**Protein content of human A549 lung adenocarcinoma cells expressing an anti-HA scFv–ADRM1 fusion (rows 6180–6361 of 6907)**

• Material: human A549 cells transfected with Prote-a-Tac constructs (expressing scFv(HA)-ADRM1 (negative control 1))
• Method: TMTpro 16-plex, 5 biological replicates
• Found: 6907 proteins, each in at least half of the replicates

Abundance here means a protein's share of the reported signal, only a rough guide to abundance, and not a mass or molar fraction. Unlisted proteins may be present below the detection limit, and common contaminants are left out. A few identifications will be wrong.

{"Rank": 6180, "Gene name": "PIK3C2B", "Name": "Phosphatidylinositol 4-phosphate 3-kinase C2 domain-containing subunit beta", "Abundance (ppm)": 9.1}
{"Rank": 6181, "Gene name": "USP22", "Name": "Ubiquitin carboxyl-terminal hydrolase 22", "Abundance (ppm)": 9.1}
{"Rank": 6182, "Gene name": "ZNF516", "Name": "Zinc finger protein 516", "Abundance (ppm)": 9.1}
{"Rank": 6183, "Gene name": "BCAS1", "Name": "Breast carcinoma-amplified sequence 1", "Abundance (ppm)": 9.1}
{"Rank": 6184, "Gene name": "MGAT5", "Name": "Alpha-1,6-mannosylglycoprotein 6-beta-N-acetylglucosaminyltransferase A", "Abundance (ppm)": 9}
{"Rank": 6185, "Gene name": "RAP2A", "Name": "Ras-related protein Rap-2a", "Abundance (ppm)": 9}
{"Rank": 6186, "Gene name": "SCAI", "Name": "Protein SCAI", "Abundance (ppm)": 9}
{"Rank": 6187, "Gene name": "BMP2K", "Name": "BMP-2-inducible protein kinase", "Abundance (ppm)": 9}
{"Rank": 6188, "Gene name": "PIAS3", "Name": "E3 SUMO-protein ligase PIAS3", "Abundance (ppm)": 9}
{"Rank": 6189, "Gene name": "RAD54L2", "Name": "Helicase ARIP4", "Abundance (ppm)": 9}
{"Rank": 6190, "Gene name": "TBC1D22B", "Name": "TBC1 domain family member 22B", "Abundance (ppm)": 9}
{"Rank": 6191, "Gene name": "DCUN1D4", "Name": "DCN1-like protein 4", "Abundance (ppm)": 9}
{"Rank": 6192, "Gene name": "NABP2", "Name": "SOSS complex subunit B1", "Abundance (ppm)": 8.9}
{"Rank": 6193, "Gene name": "CNKSR2", "Name": "Connector enhancer of kinase suppressor of ras 2", "Abundance (ppm)": 8.9}
{"Rank": 6194, "Gene name": "SYS1", "Name": "Protein SYS1 homolog", "Abundance (ppm)": 8.9}
{"Rank": 6195, "Gene name": "TMEM14C", "Name": "Transmembrane protein 14C", "Abundance (ppm)": 8.9}
{"Rank": 6196, "Gene name": "SUDS3", "Name": "Sin3 histone deacetylase corepressor complex component SDS3", "Abundance (ppm)": 8.9}
{"Rank": 6197, "Gene name": "AP4B1", "Name": "AP-4 complex subunit beta-1", "Abundance (ppm)": 8.9}
{"Rank": 6198, "Gene name": "ERICH1", "Name": "Glutamate-rich protein 1", "Abundance (ppm)": 8.9}
{"Rank": 6199, "Gene name": "SELENOO", "Name": "Protein adenylyltransferase SelO, mitochondrial", "Abundance (ppm)": 8.9}
{"Rank": 6200, "Gene name": "APOBEC3F", "Name": "DNA dC->dU-editing enzyme APOBEC-3F", "Abundance (ppm)": 8.9}
{"Rank": 6201, "Gene name": "ELF3", "Name": "ETS-related transcription factor Elf-3", "Abundance (ppm)": 8.9}
{"Rank": 6202, "Gene name": "YIF1A", "Name": "Protein YIF1A", "Abundance (ppm)": 8.9}
{"Rank": 6203, "Gene name": "PALMD", "Name": "Palmdelphin", "Abundance (ppm)": 8.9}
{"Rank": 6204, "Gene name": "DAGLB", "Name": "Diacylglycerol lipase-beta", "Abundance (ppm)": 8.8}
{"Rank": 6205, "Gene name": "ZNF787", "Name": "Zinc finger protein 787", "Abundance (ppm)": 8.8}
{"Rank": 6206, "Gene name": "CRBN", "Name": "Protein cereblon", "Abundance (ppm)": 8.8}
{"Rank": 6207, "Gene name": "SEPTIN3", "Name": "Neuronal-specific septin-3", "Abundance (ppm)": 8.8}
{"Rank": 6208, "Gene name": "ANKRD11", "Name": "Ankyrin repeat domain-containing protein 11", "Abundance (ppm)": 8.8}
{"Rank": 6209, "Gene name": "PDE4DIP", "Name": "Myomegalin", "Abundance (ppm)": 8.8}
{"Rank": 6210, "Gene name": "RAB2B", "Name": "Ras-related protein Rab-2B", "Abundance (ppm)": 8.8}
{"Rank": 6211, "Gene name": "CCNC", "Name": "Cyclin-C", "Abundance (ppm)": 8.8}
{"Rank": 6212, "Gene name": "PRELID1", "Name": "PRELI domain-containing protein 1, mitochondrial", "Abundance (ppm)": 8.8}
{"Rank": 6213, "Gene name": "MLST8", "Name": "Target of rapamycin complex subunit LST8", "Abundance (ppm)": 8.8}
{"Rank": 6214, "Gene name": "CCPG1", "Name": "Cell cycle progression protein 1", "Abundance (ppm)": 8.8}
{"Rank": 6215, "Gene name": "ZKSCAN1", "Name": "Zinc finger protein with KRAB and SCAN domains 1", "Abundance (ppm)": 8.8}
{"Rank": 6216, "Gene name": "CGREF1", "Name": "Cell growth regulator with EF hand domain protein 1", "Abundance (ppm)": 8.8}
{"Rank": 6217, "Gene name": "SSH2", "Name": "Protein phosphatase Slingshot homolog 2", "Abundance (ppm)": 8.8}
{"Rank": 6218, "Gene name": "AMOTL2", "Name": "Angiomotin-like protein 2", "Abundance (ppm)": 8.8}
{"Rank": 6219, "Gene name": "RFTN1", "Name": "Raftlin", "Abundance (ppm)": 8.8}
{"Rank": 6220, "Gene name": "DGAT1", "Name": "Diacylglycerol O-acyltransferase 1", "Abundance (ppm)": 8.8}
{"Rank": 6221, "Gene name": "TMEM63A", "Name": "Mechanosensitive cation channel TMEM63A", "Abundance (ppm)": 8.7}
{"Rank": 6222, "Gene name": "CASP2", "Name": "Caspase-2", "Abundance (ppm)": 8.7}
{"Rank": 6223, "Gene name": "MFSD5", "Name": "Molybdate-anion transporter", "Abundance (ppm)": 8.7}
{"Rank": 6224, "Gene name": "GPAM", "Name": "Glycerol-3-phosphate acyltransferase 1, mitochondrial", "Abundance (ppm)": 8.7}
{"Rank": 6225, "Gene name": "POLI", "Name": "DNA polymerase iota", "Abundance (ppm)": 8.7}
{"Rank": 6226, "Gene name": "RPP25", "Name": "Ribonuclease P protein subunit p25", "Abundance (ppm)": 8.7}
{"Rank": 6227, "Gene name": "EI24", "Name": "Etoposide-induced protein 2.4 homolog", "Abundance (ppm)": 8.7}
{"Rank": 6228, "Gene name": "MFSD3", "Name": "Major facilitator superfamily domain-containing protein 3", "Abundance (ppm)": 8.7}
{"Rank": 6229, "Gene name": "HPDL", "Name": "4-hydroxyphenylpyruvate dioxygenase-like protein", "Abundance (ppm)": 8.7}
{"Rank": 6230, "Gene name": "UNC13D", "Name": "Protein unc-13 homolog D", "Abundance (ppm)": 8.7}
{"Rank": 6231, "Gene name": "SERPINE1", "Name": "Plasminogen activator inhibitor 1", "Abundance (ppm)": 8.7}
{"Rank": 6232, "Gene name": "RAB3IL1", "Name": "Guanine nucleotide exchange factor for Rab-3A", "Abundance (ppm)": 8.7}
{"Rank": 6233, "Gene name": "PRXL2C", "Name": "Peroxiredoxin-like 2C", "Abundance (ppm)": 8.6}
{"Rank": 6234, "Gene name": "BRMS1", "Name": "Breast cancer metastasis-suppressor 1", "Abundance (ppm)": 8.6}
{"Rank": 6235, "Gene name": "SUOX", "Name": "Sulfite oxidase, mitochondrial", "Abundance (ppm)": 8.6}
{"Rank": 6236, "Gene name": "IP6K1", "Name": "Inositol hexakisphosphate kinase 1", "Abundance (ppm)": 8.6}
{"Rank": 6237, "Gene name": "ANKRD26", "Name": "Ankyrin repeat domain-containing protein 26", "Abundance (ppm)": 8.6}
{"Rank": 6238, "Gene name": "PHAF1", "Name": "Phagosome assembly factor 1", "Abundance (ppm)": 8.6}
{"Rank": 6239, "Gene name": "SELENON", "Name": "Selenoprotein N", "Abundance (ppm)": 8.5}
{"Rank": 6240, "Gene name": "ZFYVE21", "Name": "Zinc finger FYVE domain-containing protein 21", "Abundance (ppm)": 8.5}
{"Rank": 6241, "Gene name": "PUS3", "Name": "tRNA pseudouridine(38/39) synthase", "Abundance (ppm)": 8.5}
{"Rank": 6242, "Gene name": "KLF16", "Name": "Krueppel-like factor 16", "Abundance (ppm)": 8.5}
{"Rank": 6243, "Gene name": "CTBS", "Name": "Di-N-acetylchitobiase", "Abundance (ppm)": 8.5}
{"Rank": 6244, "Gene name": "BAD", "Name": "Bcl2-associated agonist of cell death", "Abundance (ppm)": 8.5}
{"Rank": 6245, "Gene name": "WWP2", "Name": "NEDD4-like E3 ubiquitin-protein ligase WWP2", "Abundance (ppm)": 8.5}
{"Rank": 6246, "Gene name": "NEK6", "Name": "Serine/threonine-protein kinase Nek6", "Abundance (ppm)": 8.5}
{"Rank": 6247, "Gene name": "CPNE7", "Name": "Copine-7", "Abundance (ppm)": 8.5}
{"Rank": 6248, "Gene name": "ZCCHC4", "Name": "rRNA N(6)-adenosine-methyltransferase ZCCHC4", "Abundance (ppm)": 8.5}
{"Rank": 6249, "Gene name": "EIF2AK3", "Name": "Eukaryotic translation initiation factor 2-alpha kinase 3", "Abundance (ppm)": 8.5}
{"Rank": 6250, "Gene name": "SH3BP5L", "Name": "SH3 domain-binding protein 5-like", "Abundance (ppm)": 8.4}
{"Rank": 6251, "Gene name": "TCEA2", "Name": "Transcription elongation factor A protein 2", "Abundance (ppm)": 8.4}
{"Rank": 6252, "Gene name": "ITPKC", "Name": "Inositol-trisphosphate 3-kinase C", "Abundance (ppm)": 8.4}
{"Rank": 6253, "Gene name": "GUF1", "Name": "Translation factor GUF1, mitochondrial", "Abundance (ppm)": 8.4}
{"Rank": 6254, "Gene name": "SCARA3", "Name": "Scavenger receptor class A member 3", "Abundance (ppm)": 8.4}
{"Rank": 6255, "Gene name": "ZC3H12A", "Name": "Endoribonuclease ZC3H12A", "Abundance (ppm)": 8.4}
{"Rank": 6256, "Gene name": "LRIF1", "Name": "Ligand-dependent nuclear receptor-interacting factor 1", "Abundance (ppm)": 8.4}
{"Rank": 6257, "Gene name": "LGALS7", "Name": "Galectin-7", "Abundance (ppm)": 8.4}
{"Rank": 6258, "Gene name": "NOCT", "Name": "Nocturnin", "Abundance (ppm)": 8.4}
{"Rank": 6259, "Gene name": "RMDN2", "Name": "Regulator of microtubule dynamics protein 2", "Abundance (ppm)": 8.3}
{"Rank": 6260, "Gene name": "RAC3", "Name": "Ras-related C3 botulinum toxin substrate 3", "Abundance (ppm)": 8.3}
{"Rank": 6261, "Gene name": "FBXL2", "Name": "F-box/LRR-repeat protein 2", "Abundance (ppm)": 8.3}
{"Rank": 6262, "Gene name": "BAP1", "Name": "Ubiquitin carboxyl-terminal hydrolase BAP1", "Abundance (ppm)": 8.3}
{"Rank": 6263, "Gene name": "PFKFB2", "Name": "6-phosphofructo-2-kinase/fructose-2,6-bisphosphatase 2", "Abundance (ppm)": 8.3}
{"Rank": 6264, "Gene name": "UBE2F", "Name": "NEDD8-conjugating enzyme UBE2F", "Abundance (ppm)": 8.3}
{"Rank": 6265, "Gene name": "INPP5A", "Name": "Inositol polyphosphate-5-phosphatase A", "Abundance (ppm)": 8.3}
{"Rank": 6266, "Gene name": "HDAC4", "Name": "Histone deacetylase 4", "Abundance (ppm)": 8.3}
{"Rank": 6267, "Gene name": "ATG101", "Name": "Autophagy-related protein 101", "Abundance (ppm)": 8.3}
{"Rank": 6268, "Gene name": "IPO13", "Name": "Importin-13", "Abundance (ppm)": 8.3}
{"Rank": 6269, "Gene name": "CERS5", "Name": "Ceramide synthase 5", "Abundance (ppm)": 8.3}
{"Rank": 6270, "Gene name": "NR2F1", "Name": "COUP transcription factor 1", "Abundance (ppm)": 8.3}
{"Rank": 6271, "Gene name": "MAN2A2", "Name": "Alpha-mannosidase 2x", "Abundance (ppm)": 8.2}
{"Rank": 6272, "Gene name": "DCAF10", "Name": "DDB1- and CUL4-associated factor 10", "Abundance (ppm)": 8.2}
{"Rank": 6273, "Gene name": "DSCC1", "Name": "Sister chromatid cohesion protein DCC1", "Abundance (ppm)": 8.2}
{"Rank": 6274, "Gene name": "CEP78", "Name": "Centrosomal protein of 78 kDa", "Abundance (ppm)": 8.2}
{"Rank": 6275, "Gene name": "TSPAN31", "Name": "Tetraspanin-31", "Abundance (ppm)": 8.2}
{"Rank": 6276, "Gene name": "ANAPC10", "Name": "Anaphase-promoting complex subunit 10", "Abundance (ppm)": 8.2}
{"Rank": 6277, "Gene name": "CCDC9B", "Name": "Coiled-coil domain-containing protein 9B", "Abundance (ppm)": 8.2}
{"Rank": 6278, "Gene name": "ALG13", "Name": "UDP-N-acetylglucosamine transferase subunit ALG13", "Abundance (ppm)": 8.2}
{"Rank": 6279, "Gene name": "ST7", "Name": "Suppressor of tumorigenicity 7 protein", "Abundance (ppm)": 8.2}
{"Rank": 6280, "Gene name": "CDIPT", "Name": "CDP-diacylglycerol--inositol 3-phosphatidyltransferase", "Abundance (ppm)": 8.2}
{"Rank": 6281, "Gene name": "PTPN14", "Name": "Tyrosine-protein phosphatase non-receptor type 14", "Abundance (ppm)": 8.2}
{"Rank": 6282, "Gene name": "PHACTR2", "Name": "Phosphatase and actin regulator 2", "Abundance (ppm)": 8.1}
{"Rank": 6283, "Gene name": "HSPA6", "Name": "Heat shock 70 kDa protein 6", "Abundance (ppm)": 8.1}
{"Rank": 6284, "Gene name": "SDF2L1", "Name": "Stromal cell-derived factor 2-like protein 1", "Abundance (ppm)": 8.1}
{"Rank": 6285, "Gene name": "L3MBTL3", "Name": "Lethal(3)malignant brain tumor-like protein 3", "Abundance (ppm)": 8.1}
{"Rank": 6286, "Gene name": "DPY19L4", "Name": "Probable C-mannosyltransferase DPY19L4", "Abundance (ppm)": 8.1}
{"Rank": 6287, "Gene name": "RAP1GAP2", "Name": "Rap1 GTPase-activating protein 2", "Abundance (ppm)": 8.1}
{"Rank": 6288, "Gene name": "PTPN3", "Name": "Tyrosine-protein phosphatase non-receptor type 3", "Abundance (ppm)": 8.1}
{"Rank": 6289, "Gene name": "TLE3", "Name": "Transducin-like enhancer protein 3", "Abundance (ppm)": 8.1}
{"Rank": 6290, "Gene name": "TMEM68", "Name": "DGAT1/2-independent enzyme synthesizing storage lipids", "Abundance (ppm)": 8.1}
{"Rank": 6291, "Gene name": "PRICKLE3", "Name": "Prickle planar cell polarity protein 3", "Abundance (ppm)": 8.1}
{"Rank": 6292, "Gene name": "SENP6", "Name": "Sentrin-specific protease 6", "Abundance (ppm)": 8.1}
{"Rank": 6293, "Gene name": "ZZZ3", "Name": "ZZ-type zinc finger-containing protein 3", "Abundance (ppm)": 8.1}
{"Rank": 6294, "Gene name": "SLC25A16", "Name": "Solute carrier family 25 member 16", "Abundance (ppm)": 8.1}
{"Rank": 6295, "Gene name": "S100PBP", "Name": "S100P-binding protein", "Abundance (ppm)": 8.1}
{"Rank": 6296, "Gene name": "ANXA8L1", "Name": "Annexin A8-like protein 1", "Abundance (ppm)": 8.1}
{"Rank": 6297, "Gene name": "SPIRE1", "Name": "Protein spire homolog 1", "Abundance (ppm)": 8.1}
{"Rank": 6298, "Gene name": "TAB2", "Name": "TGF-beta-activated kinase 1 and MAP3K7-binding protein 2", "Abundance (ppm)": 8.1}
{"Rank": 6299, "Gene name": "FAM86B2", "Name": "Putative protein N-methyltransferase FAM86B2", "Abundance (ppm)": 8.1}
{"Rank": 6300, "Gene name": "SLC46A1", "Name": "Proton-coupled folate transporter", "Abundance (ppm)": 8}
{"Rank": 6301, "Gene name": "MBTPS1", "Name": "Membrane-bound transcription factor site-1 protease", "Abundance (ppm)": 8}
{"Rank": 6302, "Gene name": "BST1", "Name": "ADP-ribosyl cyclase/cyclic ADP-ribose hydrolase 2", "Abundance (ppm)": 8}
{"Rank": 6303, "Gene name": "FGD1", "Name": "FYVE, RhoGEF and PH domain-containing protein 1", "Abundance (ppm)": 8}
{"Rank": 6304, "Gene name": "SELENOK", "Name": "Selenoprotein K", "Abundance (ppm)": 8}
{"Rank": 6305, "Gene name": "CENPL", "Name": "Centromere protein L", "Abundance (ppm)": 8}
{"Rank": 6306, "Gene name": "FAM76A", "Name": "Protein FAM76A", "Abundance (ppm)": 8}
{"Rank": 6307, "Gene name": "CEBPD", "Name": "CCAAT/enhancer-binding protein delta", "Abundance (ppm)": 8}
{"Rank": 6308, "Gene name": "TRNAU1AP", "Name": "tRNA selenocysteine 1-associated protein 1", "Abundance (ppm)": 8}
{"Rank": 6309, "Gene name": "TTL", "Name": "Tubulin--tyrosine ligase", "Abundance (ppm)": 8}
{"Rank": 6310, "Gene name": "NUBP2", "Name": "Cytosolic Fe-S cluster assembly factor NUBP2", "Abundance (ppm)": 8}
{"Rank": 6311, "Gene name": "DEF8", "Name": "Differentially expressed in FDCP 8 homolog", "Abundance (ppm)": 8}
{"Rank": 6312, "Gene name": "KANSL3", "Name": "KAT8 regulatory NSL complex subunit 3", "Abundance (ppm)": 8}
{"Rank": 6313, "Gene name": "PLPP1", "Name": "Phospholipid phosphatase 1", "Abundance (ppm)": 7.9}
{"Rank": 6314, "Gene name": "LTO1", "Name": "Protein LTO1 homolog", "Abundance (ppm)": 7.9}
{"Rank": 6315, "Gene name": "RAD54B", "Name": "DNA repair and recombination protein RAD54B", "Abundance (ppm)": 7.9}
{"Rank": 6316, "Gene name": "COMMD6", "Name": "COMM domain-containing protein 6", "Abundance (ppm)": 7.9}
{"Rank": 6317, "Gene name": "ADSS1", "Name": "Adenylosuccinate synthetase isozyme 1", "Abundance (ppm)": 7.9}
{"Rank": 6318, "Gene name": "C4orf33", "Name": "UPF0462 protein C4orf33", "Abundance (ppm)": 7.9}
{"Rank": 6319, "Gene name": "DNLZ", "Name": "DNL-type zinc finger protein", "Abundance (ppm)": 7.9}
{"Rank": 6320, "Gene name": "TCF7L2", "Name": "Transcription factor 7-like 2", "Abundance (ppm)": 7.9}
{"Rank": 6321, "Gene name": "METTL9", "Name": "Protein-L-histidine N-pros-methyltransferase", "Abundance (ppm)": 7.9}
{"Rank": 6322, "Gene name": "FCSK", "Name": "L-fucose kinase", "Abundance (ppm)": 7.9}
{"Rank": 6323, "Gene name": "MUS81", "Name": "Structure-specific endonuclease subunit MUS81", "Abundance (ppm)": 7.9}
{"Rank": 6324, "Gene name": "DIXDC1", "Name": "Dixin", "Abundance (ppm)": 7.9}
{"Rank": 6325, "Gene name": "LHFPL2", "Name": "LHFPL tetraspan subfamily member 2 protein", "Abundance (ppm)": 7.9}
{"Rank": 6326, "Gene name": "COA8", "Name": "Cytochrome c oxidase assembly factor 8", "Abundance (ppm)": 7.9}
{"Rank": 6327, "Gene name": "RCE1", "Name": "CAAX prenyl protease 2", "Abundance (ppm)": 7.8}
{"Rank": 6328, "Gene name": "OSTM1", "Name": "Osteopetrosis-associated transmembrane protein 1", "Abundance (ppm)": 7.8}
{"Rank": 6329, "Gene name": "IQCB1", "Name": "IQ calmodulin-binding motif-containing protein 1", "Abundance (ppm)": 7.8}
{"Rank": 6330, "Gene name": "ZNF639", "Name": "Zinc finger protein 639", "Abundance (ppm)": 7.8}
{"Rank": 6331, "Gene name": "NHLRC3", "Name": "NHL repeat-containing protein 3", "Abundance (ppm)": 7.8}
{"Rank": 6332, "Gene name": "ATG4C", "Name": "Cysteine protease ATG4C", "Abundance (ppm)": 7.8}
{"Rank": 6333, "Gene name": "EXO1", "Name": "Exonuclease 1", "Abundance (ppm)": 7.8}
{"Rank": 6334, "Gene name": "CENPQ", "Name": "Centromere protein Q", "Abundance (ppm)": 7.8}
{"Rank": 6335, "Gene name": "TBC1D7", "Name": "TBC1 domain family member 7", "Abundance (ppm)": 7.8}
{"Rank": 6336, "Gene name": "RAB29", "Name": "Ras-related protein Rab-7L1", "Abundance (ppm)": 7.8}
{"Rank": 6337, "Gene name": "TINF2", "Name": "TERF1-interacting nuclear factor 2", "Abundance (ppm)": 7.8}
{"Rank": 6338, "Gene name": "TMEM223", "Name": "Transmembrane protein 223", "Abundance (ppm)": 7.7}
{"Rank": 6339, "Gene name": "COX18", "Name": "Cytochrome c oxidase assembly protein COX18, mitochondrial", "Abundance (ppm)": 7.7}
{"Rank": 6340, "Gene name": "ABCA2", "Name": "ATP-binding cassette sub-family A member 2", "Abundance (ppm)": 7.7}
{"Rank": 6341, "Gene name": "ZNF48", "Name": "Zinc finger protein 48", "Abundance (ppm)": 7.7}
{"Rank": 6342, "Gene name": "SKP2", "Name": "S-phase kinase-associated protein 2", "Abundance (ppm)": 7.7}
{"Rank": 6343, "Gene name": "TSC22D1", "Name": "TSC22 domain family protein 1", "Abundance (ppm)": 7.7}
{"Rank": 6344, "Gene name": "Q9H552", "Name": "", "Abundance (ppm)": 7.7}
{"Rank": 6345, "Gene name": "DUSP14", "Name": "Dual specificity protein phosphatase 14", "Abundance (ppm)": 7.7}
{"Rank": 6346, "Gene name": "INO80B", "Name": "INO80 complex subunit B", "Abundance (ppm)": 7.7}
{"Rank": 6347, "Gene name": "RASA3", "Name": "Ras GTPase-activating protein 3", "Abundance (ppm)": 7.7}
{"Rank": 6348, "Gene name": "PJA1", "Name": "E3 ubiquitin-protein ligase Praja-1", "Abundance (ppm)": 7.7}
{"Rank": 6349, "Gene name": "RTL8C", "Name": "Retrotransposon Gag-like protein 8C", "Abundance (ppm)": 7.7}
{"Rank": 6350, "Gene name": "ABCA3", "Name": "Phospholipid-transporting ATPase ABCA3", "Abundance (ppm)": 7.7}
{"Rank": 6351, "Gene name": "KIF1A", "Name": "Kinesin-like protein KIF1A", "Abundance (ppm)": 7.6}
{"Rank": 6352, "Gene name": "CSNK1E", "Name": "Casein kinase I isoform epsilon", "Abundance (ppm)": 7.6}
{"Rank": 6353, "Gene name": "UBXN2A", "Name": "UBX domain-containing protein 2A", "Abundance (ppm)": 7.6}
{"Rank": 6354, "Gene name": "ADAT1", "Name": "tRNA-specific adenosine deaminase 1", "Abundance (ppm)": 7.6}
{"Rank": 6355, "Gene name": "MLXIP", "Name": "MLX-interacting protein", "Abundance (ppm)": 7.6}
{"Rank": 6356, "Gene name": "KDM5B", "Name": "Lysine-specific demethylase 5B", "Abundance (ppm)": 7.6}
{"Rank": 6357, "Gene name": "C19orf25", "Name": "UPF0449 protein C19orf25", "Abundance (ppm)": 7.6}
{"Rank": 6358, "Gene name": "ADCK1", "Name": "AarF domain-containing protein kinase 1", "Abundance (ppm)": 7.6}
{"Rank": 6359, "Gene name": "LATS1", "Name": "Serine/threonine-protein kinase LATS1", "Abundance (ppm)": 7.6}
{"Rank": 6360, "Gene name": "MBLAC2", "Name": "Acyl-coenzyme A thioesterase MBLAC2", "Abundance (ppm)": 7.6}
{"Rank": 6361, "Gene name": "SNCA", "Name": "Alpha-synuclein", "Abundance (ppm)": 7.6}